Ighm Immunoglobulin heavy constant mu, Mus musculus

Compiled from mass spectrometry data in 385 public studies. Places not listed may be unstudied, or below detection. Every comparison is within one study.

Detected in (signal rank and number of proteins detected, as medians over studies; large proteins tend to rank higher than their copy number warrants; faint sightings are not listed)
• efferent mesenteric lymph — rank 20 of 350 (1 study)
• blood plasma — rank 22 of 430 (18 studies, middle half 16 to 30)
• ascites — rank 42 of 1500 (2 studies, 33 to 51)
• afferent mesenteric lymph — rank 21 of 330 (1 study)
• blood serum — rank 22 of 350 (7 studies, 7 to 59)
• thoracic aorta — rank 120 of 7900 (1 study)
• synovial fluid — rank 67 of 2000 (1 study)
• spleen B cells — rank 120 of 5300 (1 study)
• spleen — rank 130 of 6100 (11 studies, middle half 86 to 210)
• blood plasma (Mus musculus with Candida albicans) — rank 37 of 450 (1 study)
• gonadal white adipose tissue — rank 58 of 1000 (1 study)
• visceral adipose tissue — rank 150 of 6300 (2 studies, 140 to 160)
• peritoneal exudate cells — rank 130 of 4700 (1 study)
• subcutaneous adipose tissue — rank 150 of 6200 (2 studies, 94 to 210)
• peritoneal fluid — rank 26 of 160 (1 study)
• hepatocellular carcinoma tumor — rank 79 of 1100 (1 study)
• B cells — rank 190 of 6000 (1 study)
• kidney glomerulus — rank 240 of 8800 (1 study)
• subcutaneous white adipose tissue — rank 210 of 6900 (2 studies, 170 to 250)
• cecal submucosal edema — rank 120 of 2100 (1 study)
• splenic marginal zone B cells — rank 190 of 4900 (1 study)
• bronchoalveolar lavage fluid — rank 68 of 620 (4 studies, 35 to 300)
• feces (microbial community with Mus musculus) — rank 110 of 750 (1 study)
• splenic red pulp macrophages — rank 380 of 6400 (1 study)
• epididymal white adipose tissue — rank 330 of 4800 (5 studies, 130 to 1600)
• kidney cortex — rank 210 of 1800 (1 study)
• carotid artery — rank 85 of 300 (1 study)
• cerebrospinal fluid — rank 160 of 900 (8 studies, middle half 98 to 260)
• abscess interface (Mus musculus with Staphylococcus aureus) — rank 250 of 2200 (1 study)
• lineage-negative bone marrow cells — rank 340 of 4000 (1 study)
• peritoneal mast cells — rank 380 of 4700 (1 study)
• sublingual gland — rank 390 of 3900 (1 study)
• small mesenteric artery — rank 210 of 1100 (1 study)
• brain interstitial fluid — rank 150 of 510 (1 study)
• aorta — rank 360 of 2800 (6 studies, 100 to 1100)
• mesangial cells — rank 420 of 3500 (1 study)
• glomeruli — rank 740 of 9700 (1 study)
• tendon — rank 370 of 2300 (3 studies, 140 to 420)
• submandibular gland — rank 480 of 3900 (1 study)
• left ventricle — rank 580 of 4600 (5 studies, 360 to 1400)
• aortic root — rank 460 of 2400 (1 study)
• back skin dermis — rank 400 of 1900 (1 study)
• sciatic nerve — rank 810 of 6700 (4 studies, 460 to 1400)
• stomach — rank 880 of 7700 (1 study)
• middle cerebral artery — rank 340 of 1100 (1 study)
• adipose tissue — rank 870 of 6500 (1 study)
• kidney abscess (Mus musculus with Staphylococcus aureus) — rank 500 of 2100 (1 study)
• brown adipose tissue — rank 740 of 4300 (11 studies, middle half 630 to 950)
• lung — rank 840 of 5000 (19 studies, middle half 480 to 1400)
• kidney — rank 900 of 4900 (18 studies, middle half 640 to 1600)
• ear dermis — rank 570 of 2000 (1 study)
• neuroblastoma tumor — rank 1200 of 8200 (2 studies, 800 to 1700)
• spleen T cells — rank 790 of 3300 (1 study)
• frontal cortex — rank 890 of 4200 (1 study)
• calvaria — rank 950 of 4600 (1 study)
• aortic arch — rank 590 of 1700 (3 studies, 28 to 880)
• bone marrow pro/pre-B cells — rank 930 of 4200 (1 study)
• heart — rank 860 of 3400 (29 studies, middle half 580 to 1100)
• cecal contents (microbial community with Mus musculus) — rank 640 of 1800 (1 study)
• glomerular endothelial cells — rank 970 of 4000 (1 study)
• intestine — rank 1200 of 6000 (4 studies, 520 to 3000)
• glomerulus — rank 1000 of 4200 (5 studies, 140 to 2500)
• cornea — rank 470 of 880 (1 study)
• lung tumor — rank 1100 of 5000 (2 studies, 910 to 1400)
• lymph node T cells — rank 1300 of 7000 (1 study)
• forearm bone — rank 1300 of 6400 (1 study)
• bone marrow inflammatory monocytes — rank 1400 of 6700 (1 study)
• femur — rank 1000 of 3700 (2 studies, 500 to 1600)
• liver — rank 1200 of 4800 (74 studies, middle half 860 to 1600)
• pancreas — rank 1400 of 7000 (3 studies, 330 to 2300)
• heart left ventricle — rank 760 of 1900 (6 studies, 460 to 1400)
• skin — rank 900 of 2600 (3 studies, 310 to 1100)
• muscle-tendon junction — rank 1000 of 3400 (1 study)
• bloodstream-form parasites (Trypanosoma brucei brucei with Mus musculus) — rank 1300 of 5300 (1 study)
• soleus muscle — rank 1200 of 4200 (7 studies, 440 to 2400)
• cornea (Mus musculus with Homo sapiens) — rank 540 of 830 (1 study)
• diaphragm — rank 1600 of 6100 (1 study)
• bone marrow — rank 1000 of 2600 (3 studies, 720 to 1400)
• cochlea — rank 720 of 1300 (1 study)
• spinal cord — rank 1200 of 3500 (3 studies, 740 to 1300)
• gonadal white adipocytes — rank 1800 of 7600 (1 study)
• right ventricle — rank 1400 of 4600 (3 studies, 380 to 1800)
• colon — rank 1400 of 4800 (7 studies, 880 to 6200)
• tibialis anterior muscle — rank 1100 of 2800 (1 study)
• muscle — rank 1200 of 3500 (1 study)
• cecum — rank 1400 of 4200 (1 study)
• cortical thymic epithelial cells — rank 1200 of 2900 (1 study)
• pelvis — rank 1700 of 6100 (1 study)
• gastrocnemius muscle — rank 1200 of 3100 (6 studies, 960 to 1800)
• rectus femoris muscle — rank 1200 of 2700 (1 study)
• paw skin — rank 1900 of 6900 (2 studies, 1100 to 2600)
• quadriceps muscle — rank 1500 of 4200 (2 studies, 1300 to 1600)
• ovary — rank 1900 of 6900 (2 studies, 500 to 3300)
• hypothalamus — rank 1800 of 6200 (6 studies, 550 to 4100)
• saliva — rank 1200 of 2700 (1 study)
• skeletal muscle — rank 1300 of 3000 (12 studies, middle half 680 to 1500)
• small intestine — rank 2100 of 6900 (1 study)
• colon (Mus musculus with Citrobacter rodentium) — rank 1800 of 4700 (1 study)
• urine — rank 1100 of 2000 (1 study)
• sperm — rank 1700 of 3800 (2 studies, 1500 to 1800)
• jejunum — rank 2400 of 7600 (2 studies, 850 to 3900)
• peritoneal macrophages — rank 2400 of 6800 (1 study)
• olfactory bulb — rank 1700 of 3600 (1 study)
• podocytes — rank 1700 of 3500 (1 study)
• activated splenocytes — rank 2100 of 5000 (1 study)
• prefrontal cortex — rank 2200 of 5600 (2 studies, 1100 to 3300)
• heart infarct border zone — rank 1600 of 2900 (1 study)
• intestinal epithelial cells — rank 2500 of 7300 (1 study)
• neural retina — rank 2200 of 5300 (1 study)
• thalamus — rank 2800 of 8800 (1 study)
• circle of Willis — rank 1900 of 4000 (1 study)
• brain — rank 2400 of 6000 (16 studies, middle half 2200 to 3800)
• cortex — rank 2700 of 6700 (1 study)
• prostate — rank 1800 of 3100 (2 studies, 1600 to 2000)
• testis — rank 3200 of 8400 (3 studies, 1500 to 3300)
• blood basophils — rank 2200 of 3700 (1 study)
• nucleus accumbens — rank 2700 of 5400 (1 study)
• liver endothelial cells — rank 2400 of 4100 (1 study)
• hippocampus — rank 2700 of 5100 (12 studies, middle half 2300 to 3400)
• pancreatic islets — rank 2900 of 5500 (1 study)
• ileum — rank 3100 of 6100 (1 study)
• hematopoietic stem cells — rank 2900 of 5100 (2 studies, 690 to 5200)
• lung neutrophils — rank 2700 of 4200 (1 study)
• embryo — rank 3200 of 5700 (1 study)
• blood myeloid cells — rank 3500 of 6000 (1 study)
• colon epithelial cells — rank 4000 of 7700 (1 study)
• cardiomyocytes — rank 3500 of 5500 (1 study)
• dentate gyrus — rank 3300 of 4700 (1 study)
• dorsal root ganglion — rank 4500 of 8800 (2 studies, 3200 to 5900)
• microglia — rank 4400 of 7400 (1 study)
• spinal cord macrophages — rank 5000 of 8400 (1 study)

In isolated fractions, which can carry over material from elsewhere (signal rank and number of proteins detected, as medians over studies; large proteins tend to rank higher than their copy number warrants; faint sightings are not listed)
• blood serum, extracellular vesicles (Mus musculus with Leishmania infantum) — rank 1 of 280 (1 study)
• blood serum, VLDL — rank 9 of 960 (1 study)
• spleen, amyloid fibrils — rank 3 of 77 (1 study)
• bronchoalveolar lavage fluid, extracellular vesicles — rank 6 of 280 (2 studies, 4 to 8)
• blood serum, chylomicrons — rank 9 of 320 (1 study)
• blood plasma, VLDL — rank 15 of 170 (1 study)
• blood plasma, extracellular vesicles — rank 46 of 1500 (3 studies, 9 to 150)
• blood serum, LDL — rank 26 of 400 (1 study)
• blood serum, depleted of abundant proteins — rank 42 of 740 (5 studies, 34 to 230)
• placenta, extracellular vesicles — rank 56 of 1200 (1 study)
• blood serum, glycoprotein enrichment — rank 44 of 600 (1 study)
• tail tendon, soluble fraction — rank 91 of 2600 (1 study)
• lung, extracellular vesicles — rank 130 of 2600 (1 study)
• blood plasma, depleted of abundant proteins — rank 30 of 130 (2 studies, 19 to 40)
• spleen, integral membranes — rank 210 of 2200 (1 study)
• lung, soluble fraction — rank 280 of 1900 (1 study)
• lung, insoluble fraction — rank 290 of 2000 (1 study)
• tail tendon, high salt/SDS extract — rank 230 of 1100 (1 study)
• splenic dendritic cells, intracellular compartment — rank 260 of 1500 (1 study)
• small intestine, extracellular vesicles — rank 220 of 900 (1 study)
• heart, mitochondria — rank 330 of 2000 (1 study)
• heart left ventricle, soluble fraction — rank 470 of 3800 (1 study)
• heart, decellularized extracellular matrix — rank 420 of 2600 (1 study)
• liver, membranes — rank 670 of 3500 (1 study)
• kidney, nuclear extract — rank 1100 of 7200 (1 study)
• lung, integral membranes — rank 630 of 2200 (1 study)
• liver, cytoplasm — rank 1300 of 6600 (1 study)
• lung, nuclear extract — rank 1700 of 7400 (1 study)

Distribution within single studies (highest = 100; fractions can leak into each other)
• mesangial cells 100, glomerular endothelial cells 34, podocytes 12
• spleen 100, heart 48, skeletal muscle 45, lung 32, down to liver 16
• spleen 100, lung 7, thymus 2
• tendon 100, skeletal muscle 27, muscle-tendon junction 17
• kidney 100, liver 94, brain 23
• sciatic nerve 100, paw skin 49, dorsal root ganglion 10, dorsal spinal cord 5

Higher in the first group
• aorta arch of adult male Ldlr-/- mice; high-fat diet vs normal chow diet: 2.4x (n=5)
• aorta segments of adult male Apoe-/- mice; angiotensin II infusion vs saline: 1.5x (n=48)
• aorta of Ldlr-deficient mice; high-fat diet vs regular chow diet, 3 months: 2.7x (n=4)
• aorta of Ldlr-deficient mice; high-fat diet vs regular chow diet, 6 months: 3.4x (n=4)
• B cells purified from lymph nodes of adult C57BL/6 mice; anti-CD40 + IL-4 (40 h) vs naive: 1.6x (n=3)
• blood plasma of C57BL/6 (Black) mice; 12 days after Trypanosoma brucei brucei infection vs before infection, in control Black mice: 5.8x (n=3)
• blood plasma of haptoglobin-knockout mice; 12 days after Trypanosoma brucei brucei infection vs before infection, in haptoglobin-knockout mice: 9.8x (n=3)
• serum of mice; H. pylori gavage (4 weeks) vs water gavage: 25x (n=6)
• brown adipose tissue of mice; Emc3 knockout vs floxed control: 3.6x (n=3)
• carotid artery and aortic vessel segments of ApoE-/- C57BL/6J mice on a high-fat diet after tandem stenosis surgery; unstable plaque vs healthy plaque-free artery: 6x (n=8)
• cerebrospinal fluid of mice; 18 months vs 3 months of age, A30P transgenic: 49x (n=6)
• decellularized extracellular matrix of colon from mice; DSS colitis day 10 vs healthy: 2.2x (n=5)
• decellularized extracellular matrix of colon from mice; DSS colitis day 38 vs healthy: 3.5x (n=5)
• decellularized extracellular matrix of colon from mice; DSS colitis day 80 vs healthy: 2.9x (n=5)
• isolated glomeruli from kidneys of mice; nephrin immunization vs PBS control: 1.8x (n=6)
• decellularized extracellular matrix of heart tissue from mice; aged (24 months) vs young (2 months): 2.9x (n=3)
• NP-40 soluble fraction of left ventricles of 14-17 week old mice; Rbm20 P635L knock-in vs wild type: 1.6x (n=6)
• paraffin-embedded ileum of female C57BL/6 mice; 7 weeks vs 5 weeks after Schistosoma mansoni infection: 170x (n=3)
• kidney of adult mice; unilateral ureteral obstruction vs sham operation: 7.5x (n=5)
• kidney of C57BL/6J mice; 4 weeks vs 1 week of age: quantified only in 4 weeks (n=10)
• left ventricle of male C57BL/6J mice; old (20 months) vs young (3 months): 6x (n=5)
• Lin-negative leukemia stem cells sorted from spleens of leukemic mice; Slc6a6 (TauT) knockout vs wild type: 3.6x (n=5)
• liver of mice; CDAHFD vs regular chow: 1.8x (n=6)
• liver of adult male C57BL/6J mice; high-fat diet vs normal chow diet: 2.1x (n=2)
• liver of mice; advanced NASH (fibrotic) vs normal: 4.2x (n=8)
• liver of Ldlr-deficient mice; high-fat diet vs regular chow diet, 6 months: 5x (n=6)
• liver of mice; old (19-21 months) vs young adult (3-4 months): 33x (n=5)
• liver of adult male mice; fast food-mimicking diet vs low-fat diet, both at 22 °C for 24 weeks: 1.8x (n=6)
• whole lung of C57BL/6 mice; old (24 months) vs young (3 months): 3.6x (n=4)
• lung tissue of mice; bleomycin vs saline, in Vcan heterozygous mice: 6.5x (n=3)
• lung of adult C57BL/6J mice; bleomycin (21 days) vs PBS, in wild type: 1.7x (n=3)
• pancreas of mice; cerulein-induced acute pancreatitis vs sham: 2.1x (n=6)
• proximal colon of mice; treated vs untreated: 2x (n=8)
• right atrium of male C57BL/6J mice; old (20 months) vs young (3 months): 8.7x (n=5)
• right ventricle of mice; Pkp2 conditional knockout vs control: 2x (n=5)
• right ventricle of male C57BL/6J mice; old (20 months) vs young (3 months): 7.6x (n=5)
• sciatic nerve of C57BL/6J mice; 14-week-old vs 4-week-old females: 2x (n=3)
• skeletal muscle of mice; old vs young mice, both on ad libitum diet: 2x (n=3)
• skin of mice; skin incision vs sham: 5.2x (n=3)
• back skin of adult mice; imiquimod with vehicle gel vs vehicle gel only: 2.8x (n=6)
• spleen of C57BL/6J mice; 4 weeks vs 1 week of age: 5.8x (n=10)
• tear fluid of C57BL/6 mice; female vs male, in aged mice: 5.1x (n=9)
• 24 h urine collections from adult LRP2(fl/fl);apoE-Cre mice; proximal tubule megalin deletion vs Cre-negative control, before cardiac arrest and CPR: 5.6x (n=2)
• ventricular septum of male C57BL/6J mice; old (20 months) vs young (3 months): 5.6x (n=5)

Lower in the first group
• sorted CD45-intermediate B220-intermediate IgM-negative pro- and pre-B cell precursors from bone marrow of mice; leukemia with heterozygous mutant IL7R vs control pro/pre-B cells: 10x (n=3)
• extracellular vesicles from bronchoalveolar lavage fluid of C57BL/6J mice; ZL0454 vs no inhibitor, both with poly I:C: 3x (n=6)
• cochleae of male BALB/c mice vs cochleae of adult male BALB/c mice; neonatal vs normal-hearing adult: quantified only in Normal adult (n=3)
• epididymal visceral white adipose tissue of mice; 4 weeks high-fat diet then 4 weeks chow vs 8 weeks regular chow: 1.6x (n=5)
• heart of young mice; cardiac-specific Cox10 knockout vs wild type: 1.7x (n=5)
• hearts of C57BL/6J mice; Ant1 knockout vs wild type: 2.6x (n=3)
• kidney of adult male C57BL/6 mice; sepsis-associated acute kidney injury vs sepsis without kidney injury, both 24 h after LPS: 3x (n=6)
• liver of mice fed a choline-deficient, L-amino acid-defined, high-fat diet; CGI-58 ASO vs control ASO, both on CDAHFD: 2.1x (n=6)
• liver of mice; liver-specific Lonp1 knockout vs wild type: 2x (n=3)
• liver of mice; with gut microbiota vs germ-free, both fed borage oil diet: 3.7x (n=5)
• lung of adult C57BL/6J mice; Adh5 knockout vs wild type, both bleomycin-treated: 1.7x (n=3)
• primary hepatocytes isolated from liver of adult male C57BL/6NTac mice and 2D-cultured vs liver of adult male C57BL/6NTac mice; 24 h 2D culture of primary hepatocytes vs whole liver: quantified only in Liver (n=8)
• subcutaneous white adipose tissue of adult male C57BL/6 mice; high-fat diet in low responders vs control diet: 2.2x (n=5)

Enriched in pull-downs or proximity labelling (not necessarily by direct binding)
• sciatic nerve axoplasm of mice, pulled down with biotinylated RNA; B2 SINE 5' fragment RNA pull-down vs biotin-only pull-down: 3.6x (n=3)
• sciatic nerve axoplasm of mice, pulled down with biotinylated RNA; B2 SINE 3' fragment RNA pull-down vs biotin-only pull-down: 2.4x (n=3)

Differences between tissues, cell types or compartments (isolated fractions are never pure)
• Mus musculus; dorsal spinal cord vs dorsal root ganglia: 1.9x lower (n=6)
• Mus musculus; kidney vs brain: 4.3x higher (n=2)
• Mus musculus nuclear extract; kidney vs liver, ZT4: 3.2x higher (n=3)
• Mus musculus nuclear extract; kidney vs liver, ZT7: 3.4x higher (n=3)
• Mus musculus; abscess vs cortex, 4 days post infection: 3.2x lower (n=3)
• Mus musculus; liver vs brain: 4.1x higher (n=2)
• Mus musculus membranes; lung vs liver: 1.7x higher (n=3)
• Mus musculus nuclear extract; lung vs liver, ZT7: 3.3x higher (n=3)
• Mus musculus nuclear extract; lung vs liver, ZT10: 2x higher (n=3)
• Mus musculus; mesangial cells vs endothelial cells: 3x higher (n=5)
• Mus musculus; sorted mast cells vs total peritoneal exudate cells: 3x lower (n=6)
• Mus musculus; podocytes vs endothelial cells: 2.7x lower (n=5)
• soleus muscle of mice, dissected into parts; tendon vs central muscle: 3x higher (n=4)
• soleus muscle of mice, dissected into parts; tendon vs muscle-tendon junction: 4.9x higher (n=4)
• Mus musculus; thymus vs spleen: 61x lower (n=3)